Intersectin 1 (ITSN1), Bos taurus

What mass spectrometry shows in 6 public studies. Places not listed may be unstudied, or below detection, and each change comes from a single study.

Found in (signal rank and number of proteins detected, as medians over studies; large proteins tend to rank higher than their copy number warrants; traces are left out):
  arcuate nucleus  #600 of 4300 (1 study)
  kidney  #1800 of 5200 (1 study)
  MDBK cells  #1600 of 3100 (1 study)
  MDBK cells (Bos taurus with Caprine alphaherpesvirus 1)  #1700 of 3100 (1 study)
  anterior pituitary  #1900 of 3800 (1 study)
  testis  #2300 of 4400 (1 study)
  myoblasts  #2900 of 4800 (1 study)